**Mus musculus Wipf3 – WAS/WASL-interacting protein family member 3**

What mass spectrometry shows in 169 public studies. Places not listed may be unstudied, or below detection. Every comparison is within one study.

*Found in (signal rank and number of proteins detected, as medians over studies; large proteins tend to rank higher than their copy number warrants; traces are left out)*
* dentate gyrus	no. 440 of 3800 (2 studies, 330 to 550)
* glomeruli	no. 980 of 9700 (1 study)
* hippocampus	no. 820 of 4100 (43 studies, middle half 550 to 1300)
* cultured hippocampal neurons	no. 1000 of 4400 (1 study)
* corpus callosum	no. 1200 of 5100 (2 studies)
* cortex	no. 1200 of 4200 (3 studies, 460 to 2500)
* striatum	no. 1500 of 5400 (8 studies, middle half 1100 to 1600)
* hippocampal CA pyramidal cell layer	no. 1200 of 3800 (1 study)
* midbrain	no. 1500 of 5100 (1 study)
* glomerulus	no. 1700 of 6300 (3 studies, 690 to 4800)
* prefrontal cortex	no. 1800 of 5600 (4 studies, 1300 to 2300)
* brain	no. 1900 of 5800 (32 studies, middle half 1300 to 2200)
* dentate gyrus granule cell layer	no. 1500 of 3700 (1 study)
* thalamus	no. 2500 of 8800 (1 study)
* nucleus accumbens	no. 1100 of 1900 (1 study)
* Neuro-2a cells	no. 2400 of 7200 (2 studies, 1600 to 3100)
* cerebral cortex	no. 2300 of 6600 (9 studies, middle half 1900 to 2600)
* hippocampal neurons	no. 2400 of 7300 (2 studies, 1900 to 3000)
* hippocampal graft (Homo sapiens with Mus musculus)	no. 2500 of 7600 (1 study)
* testis	no. 2600 of 7200 (5 studies, 2100 to 3300)
* olfactory bulb	no. 1900 of 3600 (3 studies, 600 to 3700)
* frontal cortex	no. 2400 of 5400 (2 studies, 1300 to 3500)
* MH22a cells	no. 2700 of 6300 (1 study)
* primary neurons	no. 3300 of 9200 (1 study)
* forebrain excitatory neurons	no. 2300 of 4700 (1 study)
* hypothalamus	no. 2700 of 6300 (5 studies, 1600 to 3800)
* kidney glomerulus	no. 3500 of 8800 (1 study)
* cerebellum	no. 3100 of 6900 (3 studies, 2800 to 3400)
* heart	no. 2700 of 4600 (3 studies, 2600 to 3000)
* cortical neurons	no. 3600 of 7700 (2 studies, 3200 to 4000)
* left atrium	no. 3400 of 5300 (2 studies, 3100 to 3700)
* lung	no. 4300 of 7400 (8 studies, middle half 2700 to 4900)
* kidney	no. 5100 of 11000 (1 study)
* dorsal root ganglion	no. 4600 of 7600 (2 studies, 3100 to 6000)
* brain endothelial cells	no. 4600 of 7200 (1 study)
* liver	no. 4400 of 6600 (11 studies, middle half 2300 to 4700)
* spermatogonia	no. 4800 of 7300 (1 study)
* brown adipose tissue	no. 5100 of 7900 (1 study)

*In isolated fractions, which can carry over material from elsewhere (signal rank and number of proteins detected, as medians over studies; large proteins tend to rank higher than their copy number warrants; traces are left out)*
* hippocampus, cytosol	no. 910 of 7800 (1 study)
* hippocampus, P2 membrane fraction	no. 690 of 2900 (1 study)
* hippocampus, synaptosomes	no. 910 of 4800 (5 studies, 830 to 1700)
* striatum, synaptosomes	no. 1500 of 7800 (1 study)
* cerebral cortex, cytosol	no. 1900 of 8200 (1 study)
* cerebral cortex, synaptoneurosomes	no. 2400 of 8600 (1 study)

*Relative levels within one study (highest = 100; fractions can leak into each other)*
* hippocampus 100, cerebral cortex 26, cerebellum 14
* brain 100, liver 25, kidney 19
* brain 100, liver 22, heart 21, lung 21, down to large intestine 5
* hippocampus 100, septum 83, frontal cortex 65, olfactory bulb 57, down to tectum 18

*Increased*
* 4 weeks vs 1 week of age [brain of C57BL/6J mice]: 5.5-fold (n=9)
* Foxn1 overexpression vs GFP control, both in normoxia [cultured mouse keratinocytes co-cultured with dermal fibroblasts]: 4.5-fold
* Foxn1 overexpression vs GFP control, both in hypoxia [cultured mouse keratinocytes co-cultured with dermal fibroblasts]: 15-fold
* CDAHFD vs regular chow [liver of mice]: 1.7-fold (n=6)
* hepatocyte Tsc1 knockout with RagA GTP vs wild type [livers of adult female mice after 24 h fasting]: 1.3-fold (n=4)
* liver-specific Lonp1 knockout vs wild type [liver of mice]: 4-fold (n=3)
* cold (5 °C) vs thermoneutral (30 °C), 3 weeks [liver of male C57BL/6J mice]: 2.8-fold (n=8)
* hepatocyte-specific Atg7 knockout vs control [cytoplasmic fraction of livers from 3-month-old C57BL/6 mice]: 14-fold
* hepatocyte Atg7 knockout with p62 S351A vs control [cytoplasmic fraction of livers from 3-month-old C57BL/6 mice]: 6.9-fold
* high-fat diet vs normal chow diet [liver of mice]: 2.5-fold (n=8)
* NHWD870 (4 mg/kg, 3 weeks) vs untreated [testis of six-week-old male C57 mice]: 1.5-fold (n=3)

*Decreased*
* heterozygous Chchd10 mutant knock-in vs wild type [heart tissue of mice]: 1.6-fold (n=4)
* p62 T352A knock-in vs p62 wild type, both with hepatocyte Atg7 knockout [cytoplasmic fraction of livers from 3-month-old C57BL/6 mice]: 14-fold
* Ndufs4 knockout vs non-targeting control [allograft tumors of mouse melanoma cells grown in C57BL/6 mice]: 2-fold (n=4)
* postnatal day 5 vs day 2 [oocytes isolated from mouse ovaries]: 4.7-fold (n=6)
* 24 h 2D culture of primary hepatocytes vs whole liver [primary hepatocytes isolated from liver of adult male C57BL/6NTac mice and 2D-cultured vs liver of adult male C57BL/6NTac mice]: 3.6-fold (n=8)
* zygotene vs leptotene spermatocytes [sorted male germ cells from mouse testis]: 1.6-fold (n=3)

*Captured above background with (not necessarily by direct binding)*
* IRSp53-GFP pull-down vs GFP alone, both untreated [anti-GFP pull-downs from mouse CAD cells]: quantified only in IRSp53 untreated (n=5)
* Advillin-Cre TurboID vs Cre-negative control, both given biotin water [streptavidin pull-downs from L3-L5 dorsal root ganglia of adult mice fed biotin water]: 12-fold (n=8)

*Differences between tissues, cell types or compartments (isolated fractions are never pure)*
* isolated brain endothelial cells vs full brain tissue [Mus musculus]: quantified only in Full brain (n=4)
* cerebellum vs frontal cortex [Mus musculus]: 3.4-fold lower (n=8)
* hippocampus vs cerebral cortex [Mus musculus]: 4.1-fold higher (n=16)
* kidney vs brain [Mus musculus]: 5.4-fold lower (n=2)
* liver vs brain [Mus musculus]: 4-fold lower (n=2)

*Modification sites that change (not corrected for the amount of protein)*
* S140 and/or S144 phosphorylation (P0C7L0): high KCl (56 mM, 5 min) vs low KCl (5.6 mM, 5 min) [cultured hippocampal neurons from mouse embryos (DIV21)]: 2.5-fold lower (n=4)
* S161 phosphorylation (P0C7L0): enalapril and metoprolol vs saline, in sham-operated mice [left ventricle tissue of adult mice]: 2.4-fold higher (n=6)
* S392 phosphorylation (P0C7L0): high KCl (56 mM, 5 min) vs low KCl (5.6 mM, 5 min) [cultured hippocampal neurons from mouse embryos (DIV21)]: 2.7-fold lower (n=4)
* S478 phosphorylation (P0C7L0): TrkC D240A;D242A knock-in vs wild type [hippocampus of 4-week-old mice]: 1.4-fold higher (n=4)
* T106 phosphorylation (P0C7L0): pilocarpine-induced status epilepticus vs mock treatment, both 4 h after, diazepam given to both [hippocampus of adult male C57BL/6N mice]: 1.9-fold higher (n=4)
* T106 phosphorylation (P0C7L0): pilocarpine-induced status epilepticus vs mock treatment, both 24 h after, diazepam given to both [hippocampus of adult male C57BL/6N mice]: 1.4-fold higher (n=4)
* T338 phosphorylation (P0C7L0): pilocarpine-induced status epilepticus vs mock treatment, both 4 h after, diazepam given to both [hippocampus of adult male C57BL/6N mice]: 1.4-fold higher (n=4)